Gallus gallus O57580 High molecular mass nuclear antigen

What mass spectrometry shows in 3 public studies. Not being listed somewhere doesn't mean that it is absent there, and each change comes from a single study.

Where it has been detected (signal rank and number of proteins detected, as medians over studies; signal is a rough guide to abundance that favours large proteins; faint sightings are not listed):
  embryonic fibroblasts  no. 210 of 2300 (1 study)
  chondrogenic micromass culture  no. 1200 of 5900 (1 study)

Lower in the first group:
  day 15 vs day 1 of chondrogenic culture [chondrogenic micromass cultures from chicken embryonic limb bud chondroprogenitor cells]: quantified only in Day 1 (n=3)
  day 6 vs day 1 of chondrogenic culture [chondrogenic micromass cultures from chicken embryonic limb bud chondroprogenitor cells]: 9.5-fold (n=3)

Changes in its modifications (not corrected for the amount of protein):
  S1004 phosphorylation (O57580): 4 h incubation at 37.8 °C vs diapause [chicken embryos (blastoderm)]: 1.3-fold higher (n=3)
  S372 phosphorylation (O57580): diapause (cold storage at 16 °C for about a week) vs fresh [chicken embryos (blastoderm)]: 1.4-fold lower (n=3)
  T608 phosphorylation (O57580): 4 h incubation at 37.8 °C vs diapause [chicken embryos (blastoderm)]: 1.4-fold lower (n=3)